# D2023.4, Thialysine N-epsilon-acetyltransferase in Caenorhabditis elegans

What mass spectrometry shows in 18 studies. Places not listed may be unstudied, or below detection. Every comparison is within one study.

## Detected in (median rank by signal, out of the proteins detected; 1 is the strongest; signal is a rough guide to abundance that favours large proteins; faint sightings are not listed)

- L4 larva: no. 1600 of 6000 (1 study)
- whole body: no. 1500 of 5200 (6 studies, 1300 to 2800)
- whole organism: no. 1700 of 5200 (2 studies, 1300 to 2100)
- larva: no. 1500 of 3300 (1 study)
- whole animal: no. 1900 of 5000 (3 studies, 1900 to 2800)
- dauer larva: no. 1800 of 3100 (1 study)
- intestine: no. 1500 of 2200 (1 study)
- gonad: no. 1700 of 2500 (1 study)
- young adult: no. 2500 of 5200 (2 studies, 2400 to 2500)

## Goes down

- adult day 10 vs adult day 1 [single whole adult Caenorhabditis elegans worms]: 1.9× (n=10)
- UV-B (60 mJ/cm2, 6 h) vs mock treatment [whole L1 larvae of Caenorhabditis elegans (wild type N2)]: 2.1× (n=5)
- UV-B (60 mJ/cm2, 6 h) vs mock treatment [whole L1 larvae of Caenorhabditis elegans lin-52(n771) mutants]: 1.7× (n=5)
- day 6 vs day 0, wild type [insoluble protein aggregates from Caenorhabditis elegans]: 2.3× (n=3)